# Proteins secreted into the culture medium by Chlamydomonas reinhardtii grown at 18 °C (1 to 223 of 447)

Chlamydomonas reinhardtii was grown for four days in acetate-containing TAP medium at 18 °C, and the cell-free supernatant was cleared by centrifugation and filtration, concentrated and analysed. This captures proteins the alga releases into its surroundings, including periplasmic and cell-wall proteins as well as material shed from cells.

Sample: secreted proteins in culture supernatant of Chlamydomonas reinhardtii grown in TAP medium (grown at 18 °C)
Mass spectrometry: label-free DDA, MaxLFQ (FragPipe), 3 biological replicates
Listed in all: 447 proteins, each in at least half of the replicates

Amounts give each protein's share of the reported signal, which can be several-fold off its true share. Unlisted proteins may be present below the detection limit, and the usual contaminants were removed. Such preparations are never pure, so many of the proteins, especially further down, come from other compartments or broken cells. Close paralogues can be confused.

| gene | description | share (ppm) |
| --- | --- | --- |
| CAH1 | Carbonic anhydrase 1 | 450000 |
| CHLRE_16g661750v5 | Calcium/calmodulin-dependent protein kinase II association-domain domain-containing protein | 41000 |
| CHLRE_17g718500v5 | Peptidase M11 gametolysin domain-containing protein | 29000 |
| CHLRE_09g409300v5 | Uncharacterized protein | 27000 |
| CHLRE_09g393700v5 | Peptidase M11 gametolysin domain-containing protein | 24000 |
| CHLRE_12g546600v5 | Uncharacterized protein | 21000 |
| CHLRE_03g177250v5 | Uncharacterized protein | 13000 |
| CHLRE_09g392867v5 | Uncharacterized protein | 12000 |
| CHLRE_09g397660v5 | Apple domain-containing protein | 9700 |
| CHLRE_03g144564v5 | Peptidase M11 gametolysin domain-containing protein | 6800 |
| CHLRE_07g346900v5 | Pherophorin domain-containing protein | 6500 |
| CHLRE_02g077850v5 | Uncharacterized protein | 6400 |
| Cre12.g546550_4532.1.p |  | 6300 |
| CHLRE_10g458850v5 | SRCR domain-containing protein | 4900 |
| CHLRE_06g278165v5 | Peptidase M11 gametolysin domain-containing protein | 4500 |
| Q9STD3 | Calreticulin | 3700 |
| CHLRE_06g272050v5 | phosphoglycerate mutase (2,3-diphosphoglycerate-independent) | 3700 |
| CHLRE_02g119900v5 | Peptidase C1A papain C-terminal domain-containing protein | 3600 |
| CHLRE_12g554100v5 | Uncharacterized protein | 3600 |
| CHLRE_07g321400v5 | Uncharacterized protein | 3500 |
| Cre01.g049950_4532.1.p |  | 3500 |
| CAH2 | Carbonic anhydrase 2 | 3300 |
| CHLRE_02g081050v5 | Flagellar associated protein | 3200 |
| CHLRE_13g577100v5 | Acyl carrier protein | 3100 |
| CreCp.g802274_4532.1.p |  | 3000 |
| CHLRE_14g612450v5 | Large ribosomal subunit protein uL15/eL18 domain-containing protein | 2900 |
| CreCp.g802277_4532.1.p |  | 2900 |
| CHLRE_13g585550v5 | Phosphatidic acid phosphatase type 2/haloperoxidase domain-containing protein | 2900 |
| CHLRE_02g110350v5 | C2 domain-containing protein | 2700 |
| CHLRE_06g306900v5 | SRCR domain-containing protein | 2600 |
| CHLRE_13g585500v5 | Phosphatidic acid phosphatase type 2/haloperoxidase domain-containing protein | 2400 |
| CHLRE_10g422300v5 | thioredoxin-dependent peroxiredoxin | 2400 |
| CHLRE_02g108850v5 | Large ribosomal subunit protein bL17c | 2400 |
| CHLRE_10g428950v5 | DJ-1/PfpI domain-containing protein | 2300 |
| CHLRE_16g693300v5 | Pherophorin domain-containing protein | 2300 |
| CHLRE_06g288550v5 | Extracellular polypeptide Ecp76 | 2200 |
| CHLRE_10g436550v5 | Uncharacterized protein | 2200 |
| Cre06.g257601_4532.1.p |  | 2200 |
| CHLRE_01g052100v5 | Large ribosomal subunit protein uL18c | 2200 |
| Cre10.g436050_4532.1.p |  | 2200 |
| CHLRE_03g170850v5 | Peptidase M11 gametolysin domain-containing protein | 2100 |
| CHLRE_03g177300v5 | Uncharacterized protein | 2100 |
| CHLRE_12g513200v5 | phosphopyruvate hydratase | 2100 |
| CHLRE_16g652550v5 | KOW domain-containing protein | 2100 |
| CHLRE_01g045200v5 | Allene oxide cyclase barrel-like domain-containing protein | 2000 |
| CHLRE_17g742300v5 | glutathione transferase | 2000 |
| CHLRE_02g077800v5 | Flagellar associated protein | 2000 |
| CHLRE_09g396772v5 | Peptidase M11 gametolysin domain-containing protein | 2000 |
| CHLRE_17g718468v5 | Peptidase M11 gametolysin domain-containing protein | 1900 |
| CHLRE_06g259850v5 | Uncharacterized protein | 1900 |
| CHLRE_09g393358v5 | Hyaluronan/mRNA-binding protein domain-containing protein | 1900 |
| CHLRE_10g450450v5 | Uncharacterized protein | 1900 |
| CHLRE_08g358556v5 | Uncharacterized protein | 1800 |
| CHLRE_06g285401v5 | Uncharacterized protein | 1800 |
| CHLRE_12g504200v5 | Uncharacterized protein | 1700 |
| CHLRE_17g734450v5 | Uncharacterized protein | 1700 |
| CHLRE_06g265800v5 | Large ribosomal subunit protein bL28c | 1700 |
| CHLRE_16g661050v5 | Uncharacterized protein | 1700 |
| CHLRE_09g415950v5 | Large ribosomal subunit protein uL6 alpha-beta domain-containing protein | 1700 |
| CHLRE_07g352850v5 | Uncharacterized protein | 1600 |
| CHLRE_05g232600v5 | Peptidase M11 gametolysin domain-containing protein | 1600 |
| CreCp.g802273_4532.1.p |  | 1600 |
| CHLRE_10g420750v5 | Ribosomal protein eL8/eL30/eS12/Gadd45 domain-containing protein | 1600 |
| CHLRE_02g118950v5 | Small ribosomal subunit protein uS17c | 1600 |
| PSAE | Photosystem I reaction center subunit IV, chloroplastic | 1600 |
| CHLRE_06g264350v5 | Uncharacterized protein | 1500 |
| CHLRE_01g017600v5 | Pyrrolo-quinoline quinone repeat domain-containing protein | 1400 |
| CHLRE_01g031500v5 | Laccase | 1400 |
| CHLRE_06g278086v5 | Uncharacterized protein | 1400 |
| CHLRE_14g629050v5 | Uncharacterized protein | 1300 |
| CHLRE_14g609850v5 | Pherophorin domain-containing protein | 1300 |
| CHLRE_12g494750v5 | Uncharacterized protein | 1300 |
| Cre16.g801914_4532.1.p |  | 1300 |
| CHLRE_12g528000v5 | CBS domain-containing protein | 1300 |
| CreCp.g802268_4532.1.p |  | 1300 |
| CHLRE_17g701200v5 | Large ribosomal subunit protein eL14 domain-containing protein | 1300 |
| CHLRE_14g620600v5 | Pherophorin domain-containing protein | 1300 |
| CHLRE_08g370900v5 | Regulator of chromosome condensation | 1300 |
| CHLRE_10g458900v5 | SRCR domain-containing protein | 1300 |
| CHLRE_12g494450v5 | 30S ribosomal protein S16, chloroplastic | 1300 |
| CHLRE_06g264800v5 | Histone H2B | 1300 |
| CHLRE_17g708750v5 | Uncharacterized protein | 1300 |
| CHLRE_09g397697v5 | Large ribosomal subunit protein uL4 C-terminal domain-containing protein | 1200 |
| CHLRE_01g051500v5 | Uncharacterized protein | 1200 |
| ERY2 | Large ribosomal subunit protein uL22c | 1200 |
| CHLRE_10g463200v5 | Uncharacterized protein | 1200 |
| CHLRE_06g250100v5 | Uncharacterized protein | 1200 |
| CHLRE_09g391097v5 | Large ribosomal subunit protein eL24-related N-terminal domain-containing protein | 1200 |
| CHLRE_09g386986v5 | Uncharacterized protein | 1200 |
| CHLRE_10g423650v5 | Large ribosomal subunit protein uL11c | 1200 |
| CHLRE_06g308250v5 | 40S ribosomal protein S4 | 1200 |
| CreCp.g802276_4532.1.p |  | 1100 |
| CHLRE_17g701650v5 | 60S ribosomal protein L27 | 1100 |
| CHLRE_06g299000v5 | Uncharacterized protein | 1100 |
| Cre02.g088200_4532.1.p |  | 1100 |
| CHLRE_13g589400v5 | SCP domain-containing protein | 1100 |
| CHLRE_11g467578v5 | Ribosomal eL28/Mak16 domain-containing protein | 1100 |
| CHLRE_08g382500v5 | 40S ribosomal protein S25 | 1100 |
| CHLRE_02g115200v5 | Large ribosomal subunit protein uL15/eL18 domain-containing protein | 1100 |
| CHLRE_05g234637v5 | Uncharacterized protein | 1100 |
| CHLRE_16g659350v5 | Uncharacterized protein | 1100 |
| CHLRE_01g016100v5 | Uncharacterized protein | 1100 |
| CHLRE_12g556000v5 | Extracellular polypeptide Ecp88 | 1100 |
| CHLRE_02g088900v5 | Ribosomal protein | 1100 |
| CHLRE_12g512600v5 | Large ribosomal subunit protein uL15/eL18 domain-containing protein | 1100 |
| CHLRE_12g551352v5 | Amine oxidase domain-containing protein | 1100 |
| CHLRE_13g568900v5 | Uncharacterized protein | 1100 |
| CHLRE_06g273600v5 | Uncharacterized protein | 1100 |
| CHLRE_02g081250v5 | Uncharacterized protein | 1100 |
| CHLRE_12g484050v5 | 60S ribosomal protein L36 | 1000 |
| CHLRE_09g404900v5 | Uncharacterized protein | 1000 |
| CHLRE_03g205473v5 | Uncharacterized protein | 1000 |
| CHLRE_05g242400v5 | Uncharacterized protein | 1000 |
| CHLRE_10g456200v5 | 40S ribosomal protein S24 | 1000 |
| CHLRE_09g396400v5 | Bi-ubiquitin | 1000 |
| CHLRE_06g275100v5 | RRM domain-containing protein | 990 |
| CreCp.g802299_4532.1.p |  | 990 |
| CHLRE_12g514500v5 | Small ribosomal subunit protein uS17 N-terminal domain-containing protein | 990 |
| CHLRE_10g462950v5 | Uncharacterized protein | 990 |
| CHLRE_02g075700v5 | Ribosomal protein L19 | 970 |
| CHLRE_09g396100v5 | Pherophorin domain-containing protein | 960 |
| CHLRE_01g027000v5 | Uncharacterized protein | 950 |
| CHLRE_12g556050v5 | Large ribosomal subunit protein bL9c | 940 |
| CHLRE_06g272800v5 | 40S ribosomal protein S8 | 930 |
| Cre06.g272900_4532.1.p |  | 930 |
| CHLRE_01g050550v5 | Iron-binding zinc finger CDGSH type domain-containing protein | 920 |
| CHLRE_01g011000v5 | Uncharacterized protein | 920 |
| CHLRE_06g278135v5 | Ribosomal protein L21 | 920 |
| CHLRE_03g157751v5 | Pyrrolo-quinoline quinone repeat domain-containing protein | 920 |
| CHLRE_12g512000v5 | Golgi apparatus protein 1 | 920 |
| CHLRE_05g240700v5 | SRCR domain-containing protein | 920 |
| CHLRE_06g298500v5 | Uncharacterized protein | 910 |
| CHLRE_14g621450v5 | Large ribosomal subunit protein uL18 C-terminal eukaryotes domain-containing protein | 910 |
| CHLRE_12g529651v5 | 60S ribosomal protein L7a | 910 |
| CHLRE_06g263450v5 | Elongation factor Tu, chloroplastic | 910 |
| CHLRE_07g331900v5 | Small ribosomal subunit protein uS15 N-terminal domain-containing protein | 900 |
| TUBA1 | Tubulin alpha-1 chain | 890 |
| CHLRE_07g336600v5 | alpha-1,2-Mannosidase | 870 |
| CHLRE_12g513750v5 | Glutaredoxin domain-containing protein | 860 |
| CHLRE_07g325746v5 | 60S ribosomal protein L38 | 860 |
| CHLRE_07g357850v5 | Large ribosomal subunit protein eL22 | 850 |
| CHLRE_04g211800v5 | Uncharacterized protein | 840 |
| CHLRE_06g300800v5 | Uncharacterized protein | 840 |
| CHLRE_16g682300v5 | 40S ribosomal protein S26 | 830 |
| CHLRE_13g573351v5 | Small ribosomal subunit protein uS9c | 820 |
| CHLRE_03g160200v5 | procollagen-proline 4-dioxygenase | 820 |
| CHLRE_06g284600v5 | Uncharacterized protein | 820 |
| CHLRE_01g047750v5 | 60S ribosomal protein L18a | 810 |
| CHLRE_16g677205v5 | Alpha-2-macroglobulin domain-containing protein | 810 |
| RPS14 | Small ribosomal subunit protein uS11 | 800 |
| CHLRE_09g400650v5 | 40S ribosomal protein S6 | 800 |
| CHLRE_12g537800v5 | 60S ribosomal protein L7 | 790 |
| CHLRE_17g719000v5 | RNA helicase | 790 |
| CHLRE_11g479500v5 | Large ribosomal subunit protein uL4c | 780 |
| CHLRE_12g504550v5 | Histone H2B | 780 |
| CreCp.g802325_4532.1.p |  | 770 |
| CHLRE_04g216700v5 | Alkaline phosphatase | 760 |
| CHLRE_14g630100v5 | 60S ribosomal protein L13 | 750 |
| CHLRE_02g095130v5 | FAS1 domain-containing protein | 740 |
| CHLRE_10g422150v5 | Lysosomal Pro-X carboxypeptidase | 730 |
| psaD | Photosystem I reaction center subunit II, chloroplastic | 720 |
| CHLRE_12g492650v5 | FAS1 domain-containing protein | 710 |
| CHLRE_03g203233v5 | Uncharacterized protein | 700 |
| CHLRE_03g170450v5 | CR019 protein | 690 |
| CHLRE_12g494050v5 | Large ribosomal subunit protein uL6 alpha-beta domain-containing protein | 690 |
| CHLRE_07g340450v5 | Fibrocystin-L | 680 |
| CHLRE_09g388200v5 | Uncharacterized protein | 670 |
| CHLRE_12g532550v5 | 60S ribosomal protein L13a | 670 |
| CHLRE_10g417700v5 | Uncharacterized protein | 660 |
| CHLRE_03g152150v5 | C2H2-type domain-containing protein | 660 |
| CHLRE_02g101350v5 | Ribosomal protein | 660 |
| CHLRE_06g278170v5 | FAS1 domain-containing protein | 650 |
| CHLRE_02g089450v5 | Hydroxyproline-rich glycoprotein | 640 |
| ch3-II | Histone H3 type 2 | 640 |
| CHLREDRAFT_168484 | Small ribosomal subunit protein eS1 | 640 |
| CHLRE_13g572750v5 | Amine oxidase | 630 |
| CreCp.g802275_4532.1.p |  | 630 |
| CHLRE_03g158800v5 | S-formylglutathione hydrolase | 620 |
| CHLRE_05g237450v5 | Sigma 54 modulation/S30EA ribosomal protein C-terminal domain-containing protein | 620 |
| CHLRE_01g041000v5 | Nascent polypeptide-associated complex subunit alpha-like UBA domain-containing protein | 620 |
| SODA | Superoxide dismutase [Mn], mitochondrial | 620 |
| CHLRE_01g039250v5 | Small ribosomal subunit protein uS5 | 610 |
| CHLRE_08g359750v5 | Uncharacterized protein | 610 |
| CHLRE_02g078950v5 | Peptidase M11 gametolysin domain-containing protein | 600 |
| CreCp.g802279_4532.1.p |  | 600 |
| CHLRE_12g498900v5 | 40S ribosomal protein S7 | 600 |
| CHLRE_01g001983v5 | Uncharacterized protein | 580 |
| CHLRE_04g214502v5 | UDP-glucose 4-epimerase | 570 |
| CHLRE_02g097400v5 | Eukaryotic translation initiation factor 5A | 550 |
| CHLRE_17g697300v5 | Peptidase C1A papain C-terminal domain-containing protein | 550 |
| CHLRE_12g547302v5 | Pyrrolo-quinoline quinone repeat domain-containing protein | 550 |
| CHLRE_13g567700v5 | Histone H2A | 550 |
| CHLRE_02g077750v5 | Flagellar associated protein | 550 |
| CHLRE_01g011300v5 | Carboxypeptidase | 540 |
| CHLRE_18g750047v5 | Uncharacterized protein | 540 |
| CHLRE_03g179450v5 | SRCR domain-containing protein | 530 |
| CHLRE_13g567450v5 | Uncharacterized protein | 520 |
| CHLRE_02g106600v5 | Small ribosomal subunit protein eS19 | 520 |
| CHLRE_06g282500v5 | Large ribosomal subunit protein uL23c | 510 |
| CHLRE_10g456950v5 | LysM domain-containing protein | 510 |
| CHLRE_06g272950v5 | Uncharacterized protein | 510 |
| CHLRE_16g657250v5 | Glyoxal or galactose oxidase | 510 |
| CHLRE_06g306850v5 | RNA helicase | 510 |
| CHLRE_02g078100v5 | Eukaryotic translation initiation factor 5B | 500 |
| CHLRE_10g448900v5 | Uncharacterized protein | 490 |
| CHLRE_08g365400v5 | 50S ribosomal protein L31 | 480 |
| CHLRE_12g529400v5 | 40S ribosomal protein S27 | 460 |
| Cre06.g275900_4532.1.p |  | 460 |
| CHLRE_06g261450v5 | Uncharacterized protein | 460 |
| CHLRE_12g552100v5 | Uncharacterized protein | 450 |
| GAPA | Glyceraldehyde-3-phosphate dehydrogenase A, chloroplastic | 450 |
| Cre01.g029300_4532.1.p |  | 450 |
| Cre06.g253350_4532.1.p |  | 440 |
| CHLRE_09g390350v5 | Protein-tyrosine sulfotransferase | 440 |
| CHLRE_06g264300v5 | 30S ribosomal protein S15 | 440 |
| METM | S-adenosylmethionine synthase | 440 |
| CHLRE_09g394200v5 | FAS1 domain-containing protein | 440 |
| CHLRE_06g290950v5 | Small ribosomal subunit protein uS7 domain-containing protein | 430 |
| CHLRE_09g394450v5 | RanBD1 domain-containing protein | 430 |
| ALDCHL | Fructose-bisphosphate aldolase 1, chloroplastic | 420 |
| CHLRE_12g551800v5 | Nudix hydrolase domain-containing protein | 420 |
| CHLRE_14g625850v5 | Peptidase M11 gametolysin domain-containing protein | 420 |
| CHLRE_06g273550v5 | Uncharacterized protein | 420 |

Periplasmic carbonic anhydrase CAH1 dominates, and many of the remaining abundant proteins are typical extracellular or cell-wall proteins of Chlamydomonas, including gametolysin-family M11 peptidases, pherophorins, SRCR-domain proteins and extracellular polypeptides Ecp76 and Ecp88. Chloroplast and ribosomal proteins such as plastocyanin, ferredoxin and ribosomal subunits are also present, likely released by lysed or damaged cells rather than actively secreted.